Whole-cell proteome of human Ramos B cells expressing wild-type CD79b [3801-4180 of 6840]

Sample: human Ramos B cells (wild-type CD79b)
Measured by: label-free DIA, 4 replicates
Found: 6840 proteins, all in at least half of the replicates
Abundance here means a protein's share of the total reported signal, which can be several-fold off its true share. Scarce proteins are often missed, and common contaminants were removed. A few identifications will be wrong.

gene name	share (ppm)	seen in
NEK7	21	4/4
NOL7	21	4/4
PRKACB	21	4/4
RPP40	21	4/4
CEP97	21	4/4
SC5D	21	4/4
SH2D1A	21	4/4
NUSAP1	21	4/4
POLR3A	21	4/4
CCNB1	21	4/4
GNPAT	21	4/4
SIRT2	21	4/4
SLC7A6	21	4/4
RRP15	21	4/4
URI1	21	4/4
ZCCHC8	21	4/4
LRWD1	21	4/4
MRPL50	21	4/4
ANKLE2	21	4/4
DIP2B	21	4/4
POGK	21	4/4
ALDH1B1	21	4/4
GNPDA2	21	4/4
FPGS	21	4/4
MRPL22	21	4/4
CLCC1	21	4/4
TLR9	21	4/4
WASHC2A	21	4/4
OTUD5	21	4/4
STK25	21	4/4
RETSAT	21	4/4
TYW3	21	4/4
PRMT6	21	4/4
DSCC1	21	4/4
KLF16	20	4/4
PRELID1	20	4/4
PRKCA	20	4/4
PGP	20	4/4
TDP1	20	4/4
REPIN1	20	4/4
MRFAP1	20	4/4
METTL26	20	4/4
LYRM4	20	4/4
SURF6	20	4/4
RHBDF2	20	4/4
STX18	20	4/4
PPIE	20	4/4
ERGIC1	20	4/4
ESS2	20	4/4
NUB1	20	4/4
PDIA5	20	4/4
NKAP	20	4/4
PLCL2	20	4/4
RCOR1	20	4/4
ABCB8	20	4/4
CENPV	20	4/4
LRPAP1	20	4/4
ARMC9	20	4/4
GLMN	20	4/4
SCAF11	20	4/4
PPOX	20	4/4
SMYD5	20	4/4
AGO2	20	4/4
YOD1	20	4/4
UQCC1	20	4/4
MEF2D	20	4/4
ABRAXAS1	20	4/4
TUT1	20	4/4
VPS33A	20	4/4
CTSZ	20	4/4
NUP35	20	4/4
CHTF18	20	4/4
FAM20B	20	4/4
RAB22A	20	4/4
SUMF2	20	4/4
ZNF22	20	4/4
SLU7	20	4/4
DCAF11	20	4/4
ASPM	20	4/4
PBXIP1	20	4/4
PPP4R3B	20	4/4
DNAJC17	20	4/4
VPS41	20	4/4
TOP3B	20	4/4
CARNMT1	20	4/4
LANCL1	20	4/4
MIPEP	20	4/4
MRPL32	20	4/4
SMG8	20	4/4
ZNF784	20	4/4
PTGES2	20	4/4
HNRNPLL	20	4/4
CEP290	20	4/4
PTBP2	20	4/4
PPP3CB	20	4/4
CCNDBP1	20	4/4
SUGP1	20	4/4
POLQ	20	4/4
UBE4B	20	4/4
ZNF143	20	4/4
SNRPE	20	4/4
SIRT5	20	4/4
KLC2	20	4/4
NFIA	20	4/4
NAPRT	20	4/4
THG1L	20	4/4
CCNYL1	20	4/4
HACL1	20	4/4
JUNB	20	4/4
DNAJC5	20	4/4
RP2	20	4/4
PPP1R21	20	4/4
PFN2	20	4/4
STRIP1	20	4/4
RPL7L1	20	4/4
YRDC	20	4/4
GINS1	20	4/4
CEP131	19	4/4
MAN1B1	19	4/4
TMEM259	19	4/4
NT5DC3	19	4/4
CALCOCO1	19	4/4
MIER1	19	4/4
DPH2	19	4/4
C11orf54	19	4/4
NOL11	19	4/4
MRPS10	19	4/4
SLTM	19	4/4
IQSEC1	19	4/4
TRIP4	19	4/4
ACP6	19	4/4
STUB1	19	4/4
SIRT6	19	4/4
DGKZ	19	4/4
FIP1L1	19	4/4
NLRC3	19	4/4
NCOR2	19	4/4
HAUS6	19	4/4
R3HCC1L	19	4/4
SDHAF2	19	4/4
MPP7	19	4/4
TMEM167B	19	4/4
OGFOD1	19	4/4
NUDT4	19	4/4
RBCK1	19	4/4
SUGP2	19	4/4
MYO9B	19	4/4
GTF2H2/GTF2H2C	19	4/4
TRAPPC11	19	4/4
ABI2	19	4/4
PALS2	19	4/4
DFFB	19	4/4
ZC3H7A	19	4/4
SCNM1	19	4/4
MAN2A1	19	4/4
RPP38	19	4/4
MOCS2	19	4/4
PATZ1	19	4/4
CSNK1G3	19	4/4
MITD1	19	4/4
PPT2	19	4/4
ZNF217	19	4/4
TMEM237	19	4/4
S100A4	19	4/4
COMMD9	19	4/4
POLR2J	19	4/4
SGF29	19	4/4
RFX5	19	4/4
PAK4	19	4/4
RHOT2	19	4/4
SGO2	19	4/4
UBL7	19	4/4
HEATR6	19	4/4
COMMD2	19	4/4
TBCEL	19	4/4
WARS2	19	4/4
DNAJB6	19	4/4
INPPL1	19	4/4
DGKH	19	4/4
RSAD1	19	4/4
SMARCD1	19	4/4
LIME1	19	4/4
PUS7L	19	4/4
SHCBP1	19	4/4
SUPT7L	19	4/4
TSEN2	19	4/4
CBLL1	18	4/4
GPX4	18	4/4
BAX	18	4/4
CDK14	18	4/4
CD27	18	4/4
TP53RK	18	4/4
ATP13A1	18	4/4
POTEE	18	4/4
MOSPD2	18	4/4
BCL2L13	18	4/4
METTL14	18	4/4
RPTOR	18	4/4
SEM1	18	4/4
HAUS5	18	4/4
PSMC3IP	18	4/4
PTTG1IP	18	4/4
RSL24D1	18	4/4
CAMSAP1	18	4/4
CIAO3	18	4/4
TTI1	18	4/4
CBX1	18	4/4
PLEKHA2	18	4/4
ORC3	18	4/4
GET4	18	4/4
SECISBP2L	18	3/4
CCDC28B	18	4/4
ACOT8	18	4/4
TOPBP1	18	4/4
MTPAP	18	4/4
RAB8B	18	4/4
MPHOSPH6	18	4/4
HOMER1	18	4/4
BNIP3L	18	4/4
NCF4	18	4/4
PDLIM7	18	4/4
APOBR	18	4/4
TNKS1BP1	18	4/4
PPP1R3D	18	4/4
WIZ	18	4/4
MFAP3	18	4/4
EEF2K	18	4/4
MLST8	18	4/4
DAAM1	18	4/4
PRAG1	18	4/4
PAXBP1	18	4/4
TMUB1	18	4/4
INTS4	18	4/4
SLC39A9	18	4/4
TFIP11	18	4/4
AGO1	18	4/4
PRKCI	18	4/4
ZNF324	18	4/4
UBN1	18	4/4
FAM111A	18	4/4
H1-4	18	4/4
ZRANB2	18	4/4
ZFAND6	18	4/4
ARID3A	18	4/4
TMX4	18	4/4
ABHD3	18	4/4
RAB23	18	4/4
DAPL1	18	4/4
ZMYM3	18	4/4
ISCU	18	4/4
POU2F1	18	4/4
MNAT1	18	4/4
MTMR6	18	4/4
CASP1	18	4/4
OTUD4	18	4/4
TRMT10A	18	4/4
NFXL1	18	4/4
SMIM13	18	4/4
EHMT2	18	4/4
DDX19B	18	4/4
KIFAP3	18	4/4
ZNHIT3	18	4/4
RCAN3	18	4/4
ERBIN	18	4/4
METTL15	18	4/4
FBXO7	18	4/4
GNL3	17	4/4
FBXO11	17	4/4
PLEKHF2	17	4/4
PEDS1-UBE2V1	17	4/4
PAAF1	17	4/4
ATXN3	17	4/4
FBXO5	17	4/4
GALNT12	17	4/4
PRKRIP1	17	4/4
RPRD1A	17	4/4
TAF1	17	4/4
NAA16	17	4/4
PGPEP1	17	4/4
ST14	17	4/4
ACY1	17	4/4
NEDD4L	17	4/4
TLK2	17	4/4
FANCD2	17	4/4
EP300	17	4/4
VPS52	17	4/4
RRAS	17	4/4
HERPUD2	17	4/4
TOR1A	17	4/4
ISY1	17	4/4
SMPD4	17	4/4
MT-ND1	17	4/4
PPP2R5C	17	4/4
SLC27A4	17	4/4
BABAM1	17	4/4
NADSYN1	17	4/4
TRIM4	17	4/4
GHITM	17	4/4
NME6	17	4/4
MED22	17	4/4
MALT1	17	4/4
SYNJ2BP	17	4/4
LAMTOR5	17	4/4
MAEA	17	4/4
NFATC2	17	4/4
RUNX1T1	17	4/4
MCM3AP	17	4/4
CETN2	17	4/4
CYB5R4	17	4/4
CDCA3	17	4/4
TRAF1	17	4/4
FPGT	17	4/4
CDC123	17	4/4
ILRUN	17	4/4
TRIM14	17	4/4
GPATCH1	17	4/4
NAA30	17	4/4
RPS6KA5	17	4/4
NUP58	17	4/4
SELENOT	17	4/4
TMT1A	17	4/4
TGFB1	17	4/4
MRRF	17	4/4
AKIRIN2	17	4/4
VPS26B	17	4/4
CDKAL1	17	4/4
AFF4	17	4/4
TIMELESS	17	4/4
NDUFV3	17	4/4
GTF2H1	17	4/4
RASGRP2	17	4/4
OAS3	17	4/4
CWF19L2	17	4/4
ATPAF2	17	4/4
NDUFAF7	17	4/4
ZKSCAN1	17	4/4
PDE6D	17	4/4
DDX49	17	4/4
PPFIBP1	17	4/4
PLA2G15	17	4/4
IFT25	17	4/4
BORCS6	17	4/4
ZNF414	17	4/4
MCEE	17	4/4
ATP2B1	17	4/4
PARP14	17	4/4
FGD3	17	4/4
PRCP	17	4/4
LILRB1	17	4/4
UBR7	17	4/4
RASA2	17	4/4
CCNA2	17	4/4
SENP3	17	4/4
ERN1	16	4/4
SPEN	16	4/4
HAUS8	16	4/4
TRRAP	16	4/4
CTDSP1	16	4/4
DOCK10	16	4/4
SREK1	16	4/4
SF3B6	16	4/4
GAN	16	4/4
ANAPC10	16	4/4
POLR1B	16	4/4
FKBP7	16	4/4
APTX	16	4/4
LIX1L	16	4/4
TBPL1	16	4/4
DGLUCY	16	4/4
AURKB	16	4/4
PUS3	16	4/4
AMMECR1	16	4/4
CERS4	16	4/4
COA1	16	4/4
PKMYT1	16	4/4
MAP2K7	16	4/4
RSF1	16	4/4
BNIP1	16	4/4
TBC1D13	16	4/4
FAM210A	16	4/4